**CGC21_32100 Peptidase M3 family protein in Leishmania donovani**

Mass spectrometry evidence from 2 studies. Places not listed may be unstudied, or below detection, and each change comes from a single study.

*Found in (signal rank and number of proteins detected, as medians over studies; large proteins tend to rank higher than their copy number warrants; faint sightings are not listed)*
* cultured cells [#140 of 5600 (1 study)]
* axenic amastigotes [#110 of 2500 (1 study)]

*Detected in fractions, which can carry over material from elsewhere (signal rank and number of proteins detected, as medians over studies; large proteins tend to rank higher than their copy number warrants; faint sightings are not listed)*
* cultured cells, culture medium [#86 of 630 (1 study)]